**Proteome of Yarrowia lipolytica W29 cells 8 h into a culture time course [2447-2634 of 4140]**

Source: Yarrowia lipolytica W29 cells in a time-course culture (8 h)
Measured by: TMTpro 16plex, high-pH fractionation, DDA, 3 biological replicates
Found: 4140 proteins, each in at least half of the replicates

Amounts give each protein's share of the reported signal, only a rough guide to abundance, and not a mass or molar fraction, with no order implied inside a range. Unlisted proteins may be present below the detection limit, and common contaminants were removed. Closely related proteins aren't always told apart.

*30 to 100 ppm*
id	name
ARP6	Note:Similar to ARP6 Actin-like protein ARP6 (Yarrowia lipolytica (strain CLIB 122 / E 150))
BIG1	Note:Similar to BIG1 Protein BIG1 (Yarrowia lipolytica (strain CLIB 122 / E 150))
BNA4	Note:Similar to BNA4 Kynurenine 3-monooxygenase (Yarrowia lipolytica (strain CLIB 122 / E 150))
CIA1	Note:Similar to CIA1 Probable cytosolic iron-sulfur protein assembly protein 1 (Yarrowia lipolytica (strain CLIB 122 / E 150))
FYV7	Note:Similar to FYV7 rRNA-processing protein FYV7 (Yarrowia lipolytica (strain CLIB 122 / E 150))
GPI10	Note:Similar to GPI10 GPI mannosyltransferase 3 (Yarrowia lipolytica (strain CLIB 122 / E 150))
HTZ1	Note:Similar to HTZ1 Histone H2A.Z (Yarrowia lipolytica (strain CLIB 122 / E 150))
IMP4	Note:Similar to IMP4 U3 small nucleolar ribonucleoprotein protein IMP4 (Yarrowia lipolytica (strain CLIB 122 / E 150))
LSM5	Note:Similar to lsm5 U6 snRNA-associated Sm-like protein LSm5 (Schizosaccharomyces pombe (strain 972 / ATCC 24843))
MED11	Note:Protein of unknown function
MEF2	Note:Similar to MEF2 Ribosome-releasing factor 2, mitochondrial (Yarrowia lipolytica (strain CLIB 122 / E 150))
NOP12	Note:Similar to NOP12 Nucleolar protein 12 (Yarrowia lipolytica (strain CLIB 122 / E 150))
nup85	Note:Similar to NUP85 Nucleoporin NUP85 (Saccharomyces cerevisiae (strain ATCC 204508 / S288c))
POA1	Note:Similar to POA1 ADP-ribose 1''-phosphate phosphatase (Yarrowia lipolytica (strain CLIB 122 / E 150))
rac1	Note:Similar to RAC1 Ras-related C3 botulinum toxin substrate 1 (Bos taurus)
RRI1	Note:Similar to RRI1 COP9 signalosome complex subunit 5 (Yarrowia lipolytica (strain CLIB 122 / E 150))
SNX41	Note:Similar to SNX41 Sorting nexin-41 (Yarrowia lipolytica (strain CLIB 122 / E 150))
TIM21	Note:Similar to TIM21 Mitochondrial import inner membrane translocase subunit TIM21 (Yarrowia lipolytica (strain CLIB 122 / E 150))
VTS1	Note:Similar to VTS1 RNA-binding protein VTS1 (Yarrowia lipolytica (strain CLIB 122 / E 150))
YALI_ATCC20460_A000470.1	Note:Similar to HAT2 Histone acetyltransferase type B subunit 2 (Candida glabrata (strain ATCC 2001 / BCRC 20586 / JCM 3761 / NBRC 0622 / NRRL Y-65 / CBS 138))
YALI_ATCC20460_A001510.1	Note:Protein of unknown function
YALI_ATCC20460_A001540.1	Note:Similar to DDP1 Diphosphoinositol polyphosphate phosphohydrolase DDP1 (Saccharomyces cerevisiae (strain ATCC 204508 / S288c))
YALI_ATCC20460_A001610.1	Note:Similar to MAK5 ATP-dependent RNA helicase MAK5 (Candida albicans (strain SC5314 / ATCC MYA-2876))
YALI_ATCC20460_A002360.1	Note:Protein of unknown function
YALI_ATCC20460_A002420.1	Note:Similar to PDE2 3',5'-cyclic-nucleotide phosphodiesterase 2 (Saccharomyces cerevisiae (strain ATCC 204508 / S288c))
YALI_ATCC20460_A002580.1	Note:Similar to POL3 DNA polymerase delta catalytic subunit (Candida albicans)
YALI_ATCC20460_A002950.1	Note:Similar to pop1 WD repeat-containing protein pop1 (Schizosaccharomyces pombe (strain 972 / ATCC 24843))
YALI_ATCC20460_A003210.1	Note:Similar to NPR1 Nitrogen permease reactivator protein (Saccharomyces cerevisiae (strain ATCC 204508 / S288c))
YALI_ATCC20460_A004650.1	Note:Protein of unknown function
YALI_ATCC20460_A004670.1	Note:Similar to etfrf1 Electron transfer flavoprotein regulatory factor 1 (Salmo salar)
YALI_ATCC20460_A005910.1	Note:Similar to PTM1 Membrane protein PTM1 (Saccharomyces cerevisiae (strain YJM789))
YALI_ATCC20460_A005930.1	Note:Similar to smd3 Small nuclear ribonucleoprotein Sm D3 (Schizosaccharomyces pombe (strain 972 / ATCC 24843))
YALI_ATCC20460_A006650.1	Note:Similar to Eftud2 116 kDa U5 small nuclear ribonucleoprotein component (Mus musculus)
YALI_ATCC20460_B000150.1	Note:Similar to TFC4 Transcription factor tau 131 kDa subunit (Saccharomyces cerevisiae (strain ATCC 204508 / S288c))
YALI_ATCC20460_B000360.1	Note:Similar to taf7 Transcription initiation factor TFIID subunit 7 (Schizosaccharomyces pombe (strain 972 / ATCC 24843))
YALI_ATCC20460_B000500.1	Note:Similar to ALDH3A1 Aldehyde dehydrogenase, dimeric NADP-preferring (Canis lupus familiaris)
YALI_ATCC20460_B000890.1	Note:Similar to YAH1 Adrenodoxin homolog, mitochondrial (Saccharomyces cerevisiae (strain ATCC 204508 / S288c))
YALI_ATCC20460_B001270.1	Note:Protein of unknown function
YALI_ATCC20460_B001320.1	Note:Similar to HAP5 Transcriptional activator HAP5 (Saccharomyces cerevisiae (strain ATCC 204508 / S288c))
YALI_ATCC20460_B001540.1	Note:Similar to VAMP714 Vesicle-associated membrane protein 714 (Arabidopsis thaliana)
YALI_ATCC20460_B001940.1	Note:Protein of unknown function
YALI_ATCC20460_B002490.1	Note:Similar to FIS1 Mitochondrial fission 1 protein (Yarrowia lipolytica (strain CLIB 122 / E 150))
YALI_ATCC20460_B003190.1	Note:Similar to MDN1 Midasin (Saccharomyces cerevisiae (strain ATCC 204508 / S288c))
YALI_ATCC20460_B003820.1	Note:Similar to NMD3 60S ribosomal export protein NMD3 (Saccharomyces cerevisiae (strain ATCC 204508 / S288c))
YALI_ATCC20460_B003880.1	Note:Similar to FAH12 Oleate hydroxylase FAH12 (Claviceps purpurea)
YALI_ATCC20460_B004150.1	Note:Similar to CDC28 Cyclin-dependent kinase 1 (Candida albicans (strain SC5314 / ATCC MYA-2876))
YALI_ATCC20460_B004360.1	Note:Protein of unknown function
YALI_ATCC20460_B004430.1	Note:Similar to egc1 Glucosylceramidase (Aspergillus fumigatus)
YALI_ATCC20460_B004900.1	Note:Similar to caf1 Poly(A) ribonuclease pop2 (Schizosaccharomyces pombe (strain 972 / ATCC 24843))
YALI_ATCC20460_B005070.1	Note:Protein of unknown function
YALI_ATCC20460_B005180.1	Note:Similar to hapX bZIP transcription factor hapX (Aspergillus fumigatus (strain ATCC MYA-4609 / CBS 101355 / FGSC A1100 / Af293))
YALI_ATCC20460_B006630.1	Note:Similar to mcm6 DNA replication licensing factor mcm6 (Schizosaccharomyces pombe (strain 972 / ATCC 24843))
YALI_ATCC20460_B007280.1	Note:Similar to VPS24 Vacuolar protein-sorting-associated protein 24 (Saccharomyces cerevisiae (strain ATCC 204508 / S288c))
YALI_ATCC20460_B008350.1	Note:Similar to 4-sulfomuconolactone hydrolase (Hydrogenophaga intermedia)
YALI_ATCC20460_B008470.1	Note:Similar to YAR1 Ankyrin repeat-containing protein YAR1 (Saccharomyces cerevisiae (strain ATCC 204508 / S288c))
YALI_ATCC20460_B008620.1	Note:Protein of unknown function
YALI_ATCC20460_B009310.1	Note:Similar to MON2 Protein MON2 (Saccharomyces cerevisiae (strain ATCC 204508 / S288c))
YALI_ATCC20460_C000190.1	Note:Similar to DNF1 Phospholipid-transporting ATPase DNF1 (Saccharomyces cerevisiae (strain ATCC 204508 / S288c))
YALI_ATCC20460_C000710.1	Note:Similar to SQT1 Ribosome assembly protein SQT1 (Saccharomyces cerevisiae (strain ATCC 204508 / S288c))
YALI_ATCC20460_C000720.1	Note:Protein of unknown function
YALI_ATCC20460_C001080.1	Note:Similar to SCY_1267 Succinate dehydrogenase assembly factor 1, mitochondrial (Saccharomyces cerevisiae (strain YJM789))
YALI_ATCC20460_C001100.1	Note:Protein of unknown function
YALI_ATCC20460_C001230.1	Note:Similar to IVY1 Protein IVY1 (Saccharomyces cerevisiae (strain ATCC 204508 / S288c))
YALI_ATCC20460_C002040.1	Note:Similar to SPAC30D11.14c Uncharacterized protein C30D11.14c (Schizosaccharomyces pombe (strain 972 / ATCC 24843))
YALI_ATCC20460_C003270.1	Note:Protein of unknown function
YALI_ATCC20460_C004400.1	Note:Protein of unknown function
YALI_ATCC20460_C005440.1	Note:Similar to taf2 Transcription initiation factor TFIID subunit 2 (Schizosaccharomyces pombe (strain 972 / ATCC 24843))
YALI_ATCC20460_C005940.1	Note:Similar to APD1 Actin patches distal protein 1 (Saccharomyces cerevisiae (strain ATCC 204508 / S288c))
YALI_ATCC20460_C006290.1	Note:Similar to BUD3 Bud site selection protein 3 homolog (Eremothecium gossypii (strain ATCC 10895 / CBS 109.51 / FGSC 9923 / NRRL Y-1056))
YALI_ATCC20460_C006580.1	Note:Protein of unknown function
YALI_ATCC20460_C006900.1	Note:Protein of unknown function
YALI_ATCC20460_C007000.1	Note:Similar to MSW1 Tryptophan--tRNA ligase, mitochondrial (Saccharomyces cerevisiae (strain ATCC 204508 / S288c))
YALI_ATCC20460_C007460.1	Note:Similar to JMJ22 Arginine-specific demethylase JMJ22 (Arabidopsis thaliana)
YALI_ATCC20460_C007600.1	Note:Similar to OTU2 OTU domain-containing protein 2 (Saccharomyces cerevisiae (strain ATCC 204508 / S288c))
YALI_ATCC20460_C007640.1	Note:Similar to RPC10 DNA-directed RNA polymerases I, II, and III subunit RPABC4 (Saccharomyces cerevisiae (strain ATCC 204508 / S288c))
YALI_ATCC20460_C008460.1	Note:Similar to sfc3 Transcription factor tau subunit sfc3 (Schizosaccharomyces pombe (strain 972 / ATCC 24843))
YALI_ATCC20460_C008620.1	Note:Similar to asd-4 GATA type zinc finger protein asd-4 (Neurospora crassa (strain ATCC 24698 / 74-OR23-1A / CBS 708.71 / DSM 1257 / FGSC 987))
YALI_ATCC20460_C008710.1	Note:Similar to VPS8 Vacuolar protein sorting-associated protein 8 (Saccharomyces cerevisiae (strain ATCC 204508 / S288c))
YALI_ATCC20460_C009230.1	Note:Similar to GAR1 H/ACA ribonucleoprotein complex subunit GAR1 (Scheffersomyces stipitis (strain ATCC 58785 / CBS 6054 / NBRC 10063 / NRRL Y-11545))
YALI_ATCC20460_C009370.1	Note:Similar to CHS3 Chitin synthase 3 (Candida albicans)
YALI_ATCC20460_D000310.1	Note:Protein of unknown function
YALI_ATCC20460_D000620.1	Note:Protein of unknown function
YALI_ATCC20460_D001440.1	Note:Protein of unknown function
YALI_ATCC20460_D002220.1	Note:Protein of unknown function
YALI_ATCC20460_D002270.1	Note:Similar to RPL39 Large ribosomal subunit protein eL39 (Candida albicans (strain SC5314 / ATCC MYA-2876))
YALI_ATCC20460_D003060.1	Note:Similar to csx2 Protein csx2 (Schizosaccharomyces pombe (strain 972 / ATCC 24843))
YALI_ATCC20460_D003790.1	Note:Protein of unknown function
YALI_ATCC20460_D004170.1	Note:Similar to orc1 Origin recognition complex subunit 1 (Schizosaccharomyces pombe (strain 972 / ATCC 24843))
YALI_ATCC20460_D004290.1	Note:Protein of unknown function
YALI_ATCC20460_D004520.1	Note:Similar to YML020W Uncharacterized protein YML020W (Saccharomyces cerevisiae (strain ATCC 204508 / S288c))
YALI_ATCC20460_D004570.1	Note:Protein of unknown function
YALI_ATCC20460_D004770.1	Note:Similar to PPX1 Polyphosphatase (Saccharomyces cerevisiae (strain ATCC 204508 / S288c))
YALI_ATCC20460_D005410.1	Note:Similar to glnA2 Type-1 glutamine synthetase 2 (Dictyostelium discoideum)
YALI_ATCC20460_D005470.1	Note:Similar to fmp32 Protein fmp32, mitochondrial (Schizosaccharomyces pombe (strain 972 / ATCC 24843))
YALI_ATCC20460_D006340.1	Note:Similar to SPBC24C6.03 Probable proline--tRNA ligase, mitochondrial (Schizosaccharomyces pombe (strain 972 / ATCC 24843))
YALI_ATCC20460_D006350.1	Note:Similar to YOL098C Uncharacterized protein YOL098C (Saccharomyces cerevisiae (strain ATCC 204508 / S288c))
YALI_ATCC20460_D006530.1	Note:Similar to SPBC19G7.02 Putative aminodeoxychorismate lyase (Schizosaccharomyces pombe (strain 972 / ATCC 24843))
YALI_ATCC20460_D006660.1	Note:Similar to pmp3 Plasma membrane proteolipid 3 (Schizosaccharomyces pombe (strain 972 / ATCC 24843))
YALI_ATCC20460_D006740.1	Note:Similar to MET18 DNA repair/transcription protein MET18/MMS19 (Saccharomyces cerevisiae (strain ATCC 204508 / S288c))
YALI_ATCC20460_D007050.1	Note:Similar to met-7 Cystathionine gamma-synthase (Neurospora crassa (strain ATCC 24698 / 74-OR23-1A / CBS 708.71 / DSM 1257 / FGSC 987))
YALI_ATCC20460_D007560.1	Note:Similar to RNA14 mRNA 3'-end-processing protein RNA14 (Yarrowia lipolytica (strain CLIB 122 / E 150))
YALI_ATCC20460_D008690.1	Note:Similar to YOR131C Uncharacterized hydrolase YOR131C (Saccharomyces cerevisiae (strain ATCC 204508 / S288c))
YALI_ATCC20460_D009920.1	Note:Similar to UBP10 Ubiquitin carboxyl-terminal hydrolase 10 (Saccharomyces cerevisiae (strain ATCC 204508 / S288c))
YALI_ATCC20460_D010590.1	Note:Similar to SPBC25B2.10 Universal stress protein A family protein C25B2.10 (Schizosaccharomyces pombe (strain 972 / ATCC 24843))
YALI_ATCC20460_D010630.1	Note:Similar to SSO1 Protein SSO1 (Saccharomyces cerevisiae (strain ATCC 204508 / S288c))
YALI_ATCC20460_D011030.1	Note:Similar to COPS6 COP9 signalosome complex subunit 6 (Pongo abelii)
YALI_ATCC20460_D011110.1	Note:Similar to CCC2 Copper-transporting ATPase (Saccharomyces cerevisiae (strain ATCC 204508 / S288c))
YALI_ATCC20460_D011210.1	Note:Similar to EAF1 Chromatin modification-related protein EAF1 (Yarrowia lipolytica (strain CLIB 122 / E 150))
YALI_ATCC20460_E000230.1	Note:Similar to chmp2a Charged multivesicular body protein 2a (Xenopus laevis)
YALI_ATCC20460_E000770.1	Note:Similar to UTP15 U3 small nucleolar RNA-associated protein 15 (Saccharomyces cerevisiae (strain ATCC 204508 / S288c))
YALI_ATCC20460_E001070.1	Note:Protein of unknown function
YALI_ATCC20460_E001370.1	Note:Similar to ANT1 Peroxisomal adenine nucleotide transporter 1 (Eremothecium gossypii (strain ATCC 10895 / CBS 109.51 / FGSC 9923 / NRRL Y-1056))
YALI_ATCC20460_E001660.1	Note:Protein of unknown function
YALI_ATCC20460_E002760.1	Note:Similar to trl1 tRNA ligase 1 (Schizosaccharomyces pombe (strain 972 / ATCC 24843))
YALI_ATCC20460_E003290.1	Note:Similar to BEM3 GTPase-activating protein BEM3 (Eremothecium gossypii (strain ATCC 10895 / CBS 109.51 / FGSC 9923 / NRRL Y-1056))
YALI_ATCC20460_E003420.1	Note:Similar to ATM1 Iron-sulfur clusters transporter ATM1, mitochondrial (Yarrowia lipolytica (strain CLIB 122 / E 150))
YALI_ATCC20460_E003670.1	Note:Similar to PHO23 Transcriptional regulatory protein PHO23 (Saccharomyces cerevisiae (strain ATCC 204508 / S288c))
YALI_ATCC20460_E005070.1	Note:Similar to rgf3 Rho1 guanine nucleotide exchange factor 3 (Schizosaccharomyces pombe (strain 972 / ATCC 24843))
YALI_ATCC20460_E005590.1	Note:Similar to YPR003C Putative sulfate transporter YPR003C (Saccharomyces cerevisiae (strain ATCC 204508 / S288c))
YALI_ATCC20460_E005850.1	Note:Similar to SGF29 SAGA-associated factor 29 (Saccharomyces cerevisiae (strain ATCC 204508 / S288c))
YALI_ATCC20460_E006550.1	Note:Similar to SPAC1952.08c Pyridoxamine 5'-phosphate oxidase C1952.08c homolog (Schizosaccharomyces pombe (strain 972 / ATCC 24843))
YALI_ATCC20460_E007170.1	Note:Similar to ymc1 Glutamate/glycine mitochondrial carrier ymc1 (Schizosaccharomyces pombe (strain 972 / ATCC 24843))
YALI_ATCC20460_E007270.1	Note:Similar to SPCC70.05c Probable serine/threonine-protein kinase C70.05c (Schizosaccharomyces pombe (strain 972 / ATCC 24843))
YALI_ATCC20460_E007310.1	Note:Similar to IDE Insulin-degrading enzyme (Bos taurus)
YALI_ATCC20460_E007340.1	Note:Protein of unknown function
YALI_ATCC20460_E007540.1	Note:Similar to RQT4 RQC trigger complex subunit RQT4 (Saccharomyces cerevisiae (strain ATCC 204508 / S288c))
YALI_ATCC20460_E007770.1	Note:Similar to tesB Acyl-CoA thioesterase 2 (Escherichia coli O157:H7)
YALI_ATCC20460_E008150.1	Note:Similar to CYCP1-1 Cyclin-P1-1 (Oryza sativa subsp. japonica)
YALI_ATCC20460_E008330.1	Note:Similar to spe2 S-adenosylmethionine decarboxylase proenzyme (Schizosaccharomyces pombe (strain 972 / ATCC 24843))
YALI_ATCC20460_E008450.1	Note:Similar to urg2 Putative uracil phosphoribosyltransferase urg2 (Schizosaccharomyces pombe (strain 972 / ATCC 24843))
YALI_ATCC20460_E008590.1	Note:Similar to HIR1 Protein HIR1 (Yarrowia lipolytica (strain CLIB 122 / E 150))
YALI_ATCC20460_E008930.1	Note:Similar to PEP7 Vacuolar segregation protein PEP7 (Saccharomyces cerevisiae (strain ATCC 204508 / S288c))
YALI_ATCC20460_E009030.1	Note:Similar to sec1 Protein transport protein sec1 (Schizosaccharomyces pombe (strain 972 / ATCC 24843))
YALI_ATCC20460_E009250.1	Note:Similar to SPCC576.02 Uncharacterized protein C576.02 (Schizosaccharomyces pombe (strain 972 / ATCC 24843))
YALI_ATCC20460_E009440.1	Note:Similar to SCO1 Protein SCO1, mitochondrial (Saccharomyces cerevisiae (strain ATCC 204508 / S288c))
YALI_ATCC20460_E009530.1	Note:Protein of unknown function
YALI_ATCC20460_E009610.1	Note:Similar to PEP5 E3 ubiquitin-protein ligase PEP5 (Saccharomyces cerevisiae (strain ATCC 204508 / S288c))
YALI_ATCC20460_E010470.1	Note:Similar to IES6 Chromatin-remodeling complex subunit IES6 (Saccharomyces cerevisiae (strain ATCC 204508 / S288c))
YALI_ATCC20460_E010660.1	Note:Protein of unknown function
YALI_ATCC20460_E010940.1	Note:Similar to IFH1 Transcriptional regulator IFH1 (Candida albicans (strain SC5314 / ATCC MYA-2876))
YALI_ATCC20460_E011160.1	Note:Similar to SPAC19A8.14 Probable peptidyl-tRNA hydrolase 2 (Schizosaccharomyces pombe (strain 972 / ATCC 24843))
YALI_ATCC20460_E011180.1	Note:Similar to PTC7 Protein phosphatase 2C homolog 7, mitochondrial (Saccharomyces cerevisiae (strain ATCC 204508 / S288c))
YALI_ATCC20460_E011860.1	Note:Protein of unknown function
YALI_ATCC20460_E011940.1	Note:Similar to PPZ1 Serine/threonine-protein phosphatase PP-Z1 (Saccharomyces cerevisiae (strain ATCC 204508 / S288c))
YALI_ATCC20460_E013030.1	Note:Similar to tyw1 S-adenosyl-L-methionine-dependent tRNA 4-demethylwyosine synthase (Schizosaccharomyces pombe (strain 972 / ATCC 24843))
YALI_ATCC20460_E013300.1	Note:Similar to PRS2 Ribose-phosphate pyrophosphokinase 2 (Saccharomyces cerevisiae (strain ATCC 204508 / S288c))
YALI_ATCC20460_E013680.1	Note:Protein of unknown function
YALI_ATCC20460_E014110.1	Note:Similar to ALG1 Chitobiosyldiphosphodolichol beta-mannosyltransferase (Yarrowia lipolytica (strain CLIB 122 / E 150))
YALI_ATCC20460_F000040.1	Note:Similar to msh-2 DNA mismatch repair protein msh-2 (Neurospora crassa (strain ATCC 24698 / 74-OR23-1A / CBS 708.71 / DSM 1257 / FGSC 987))
YALI_ATCC20460_F000070.1	Note:Protein of unknown function
YALI_ATCC20460_F000790.1	Note:Similar to SEL1L Protein sel-1 homolog 1 (Homo sapiens)
YALI_ATCC20460_F000880.1	Note:Similar to MDM1 Structural protein MDM1 (Saccharomyces cerevisiae (strain ATCC 204508 / S288c))
YALI_ATCC20460_F001000.1	Note:Similar to NAM2 Leucine--tRNA ligase, mitochondrial (Saccharomyces paradoxus)
YALI_ATCC20460_F001680.1	Note:Similar to YSH1 Endoribonuclease YSH1 (Yarrowia lipolytica (strain CLIB 122 / E 150))
YALI_ATCC20460_F001950.1	Note:Similar to ERG7 Lanosterol synthase (Candida albicans (strain SC5314 / ATCC MYA-2876))
YALI_ATCC20460_F002090.1	Note:Similar to RRP14 Ribosomal RNA-processing protein 14 (Saccharomyces cerevisiae (strain ATCC 204508 / S288c))
YALI_ATCC20460_F002220.1	Note:Similar to nuc-1 Phosphorus acquisition-controlling protein (Neurospora crassa (strain ATCC 24698 / 74-OR23-1A / CBS 708.71 / DSM 1257 / FGSC 987))
YALI_ATCC20460_F003810.1	Note:Similar to SPCC74.02c Cleavage and polyadenylation factor complex subunit C74.02c (Schizosaccharomyces pombe (strain 972 / ATCC 24843))
YALI_ATCC20460_F003970.1	Note:Similar to SAP3 Secreted aspartic protease 3 (Candida albicans (strain SC5314 / ATCC MYA-2876))
YALI_ATCC20460_F004090.1	Note:Similar to ups1 Uroporphyrinogen-III synthase (Schizosaccharomyces pombe (strain 972 / ATCC 24843))
YALI_ATCC20460_F005110.1	Note:Similar to YCF1 Metal resistance protein YCF1 (Saccharomyces cerevisiae (strain ATCC 204508 / S288c))
YALI_ATCC20460_F005160.1	Note:Similar to RIB2 Bifunctional protein RIB2 (Saccharomyces cerevisiae (strain ATCC 204508 / S288c))
YALI_ATCC20460_F005890.1	
YALI_ATCC20460_F006750.1	Note:Similar to Sik1 Serine/threonine-protein kinase SIK1 (Rattus norvegicus)
YALI_ATCC20460_F006930.1	Note:Similar to SPA2 Protein SPA2 (Saccharomyces cerevisiae (strain ATCC 204508 / S288c))
YALI_ATCC20460_F007290.1	Note:Similar to mrpl38 Large ribosomal subunit protein uL14m (Schizosaccharomyces pombe (strain 972 / ATCC 24843))
YALI_ATCC20460_F007570.1	Note:Similar to MRPL37 Large ribosomal subunit protein mL54 (Saccharomyces cerevisiae (strain ATCC 204508 / S288c))
YALI_ATCC20460_F007720.1	Note:Similar to DOP1 Protein DOP1 (Saccharomyces cerevisiae (strain ATCC 204508 / S288c))
YALI_ATCC20460_F007750.1	Note:Protein of unknown function
YALI_ATCC20460_F007860.1	Note:Similar to DCW1 Mannan endo-1,6-alpha-mannosidase DCW1 (Candida glabrata (strain ATCC 2001 / BCRC 20586 / JCM 3761 / NBRC 0622 / NRRL Y-65 / CBS 138))
YALI_ATCC20460_F008690.1	Note:Similar to Dnajb8 DnaJ homolog subfamily B member 8 (Mus musculus)
YALI_ATCC20460_F009140.1	Note:Similar to ZRT2 Zinc-regulated transporter 2 (Saccharomyces cerevisiae (strain ATCC 204508 / S288c))
YALI_ATCC20460_F009580.1	Note:Similar to iec1 INO80 complex subunit 1 (Schizosaccharomyces pombe (strain 972 / ATCC 24843))
YALI_ATCC20460_F009700.1	Note:Similar to vsb1 Vacuolar basic amino acid transporter vsb1 (Schizosaccharomyces pombe (strain 972 / ATCC 24843))
YALI_ATCC20460_F010370.1	Note:Similar to COX15 Heme A synthase COX15 (Saccharomyces cerevisiae (strain ATCC 204508 / S288c))
YALI_ATCC20460_F010670.1	Note:Similar to NBP2 NAP1-binding protein 2 (Saccharomyces cerevisiae (strain ATCC 204508 / S288c))
YALI_ATCC20460_F010690.1	Note:Protein of unknown function
YALI_ATCC20460_F010730.1	Note:Similar to yfcG Disulfide-bond oxidoreductase YfcG (Escherichia coli (strain K12))
YALI_ATCC20460_F011430.1	Note:Similar to VPS64 Vacuolar protein sorting-associated protein 64 (Saccharomyces cerevisiae (strain ATCC 204508 / S288c))
YALI_ATCC20460_F011440.1	Note:Similar to coq9 Ubiquinone biosynthesis protein coq9, mitochondrial (Schizosaccharomyces pombe (strain 972 / ATCC 24843))
YALI_ATCC20460_F011490.1	Note:Similar to rnc1 RNA-binding protein rnc1 (Schizosaccharomyces pombe (strain 972 / ATCC 24843))
YALI_ATCC20460_F011520.1	Note:Similar to LUC7 Protein LUC7 (Saccharomyces cerevisiae (strain ATCC 204508 / S288c))
YALI_ATCC20460_F011700.1	Note:Similar to AXR1 NEDD8-activating enzyme E1 regulatory subunit AXR1 (Arabidopsis thaliana)
YALI_ATCC20460_F011720.1	Note:Similar to ATG18 Autophagy-related protein 18 (Yarrowia lipolytica (strain CLIB 122 / E 150))
YALI_ATCC20460_F012140.1	Note:Similar to TIM23 Mitochondrial import inner membrane translocase subunit TIM23 (Saccharomyces cerevisiae (strain ATCC 204508 / S288c))
YALI_ATCC20460_F012470.1	Note:Protein of unknown function
YAS1	Note:Protein of unknown function
YNG2	Note:Similar to YNG2 Chromatin modification-related protein YNG2 (Yarrowia lipolytica (strain CLIB 122 / E 150))